== ELOVL5 (Elongation of very long chain fatty acids protein 5), Gallus gallus ==

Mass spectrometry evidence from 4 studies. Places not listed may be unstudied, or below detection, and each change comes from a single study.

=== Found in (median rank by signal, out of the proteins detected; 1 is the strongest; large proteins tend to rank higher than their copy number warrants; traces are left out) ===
- liver	#1200 of 5300 (1 study)
- chondrogenic micromass culture	#2900 of 5900 (1 study)
- midbrain	#2900 of 5800 (1 study)

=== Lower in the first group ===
- day 15 vs day 1 of chondrogenic culture [chondrogenic micromass cultures from chicken embryonic limb bud chondroprogenitor cells]: 1.8x (n=3)

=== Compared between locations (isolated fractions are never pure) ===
- migrasomes (collagen) vs cell body [Gallus gallus embryo cells]: 4.6x higher (n=3)
- migrasomes (trypsin) vs cell body [Gallus gallus embryo cells]: 4x higher (n=2)